== Aedes aegypti 5568078 (ATP synthase subunit) ==

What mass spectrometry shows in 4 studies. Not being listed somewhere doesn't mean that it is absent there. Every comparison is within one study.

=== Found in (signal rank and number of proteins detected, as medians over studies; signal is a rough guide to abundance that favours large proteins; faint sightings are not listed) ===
* larva  #20 of 860 (1 study)
* adult female  #16 of 450 (1 study)
* midgut  #340 of 2900 (1 study)
* embryo (Aedes aegypti with Wolbachia pipientis)  #600 of 1000 (1 study)
* Aag-2 cells  #850 of 1400 (1 study)
* testis (Aedes aegypti with Wolbachia pipientis)  #1100 of 2400 (1 study)